**Bos taurus AMACR – Alpha-methylacyl-CoA racemase**

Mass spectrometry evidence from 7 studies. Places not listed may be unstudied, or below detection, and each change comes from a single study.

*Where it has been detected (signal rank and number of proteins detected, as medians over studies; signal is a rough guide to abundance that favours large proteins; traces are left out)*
  granulosa cells [rank 210 of 4100 (1 study)]
  kidney [rank 1200 of 5200 (1 study)]
  cumulus cells [rank 1100 of 2100 (1 study)]
  4-6 cell embryo [rank 1100 of 1600 (1 study)]
  8-12 cell embryo [rank 1100 of 1600 (1 study)]
  myoblasts [rank 2000 of 4800 (1 study)]
  sperm [rank 1400 of 2500 (1 study)]

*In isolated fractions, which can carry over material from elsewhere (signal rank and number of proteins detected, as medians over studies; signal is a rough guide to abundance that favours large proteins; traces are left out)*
  heart, mitochondria [rank 840 of 3500 (1 study)]